## DCG1 Protein DCG1, Saccharomyces cerevisiae

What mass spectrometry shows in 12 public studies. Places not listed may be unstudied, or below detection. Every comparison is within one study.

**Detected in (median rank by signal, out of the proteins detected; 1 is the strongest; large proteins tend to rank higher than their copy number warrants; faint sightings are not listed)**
  cultured cells [#2100 of 3700 (11 studies, middle half 1700 to 2400)]

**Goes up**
  rpn4 deletion vs wild type, both untreated, in wild-type Saccharomyces cerevisiae cells grown in SCD medium: 1.6x (n=4)
  desiccated and rehydrated soluble fraction vs total lysate, in clarified lysate of Saccharomyces cerevisiae BY4742 cells from log-phase culture: 1.7x (n=3)

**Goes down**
  spe1 deletion vs wild type, both under 6 h nitrogen starvation, in Saccharomyces cerevisiae BY4741 yeast cells: 3.8x (n=4)
  8 mM DTT (2 h) vs untreated, in whole-cell homogenate of Saccharomyces cerevisiae (strain SSY122) cells grown in SCD medium: 1.7x (n=3)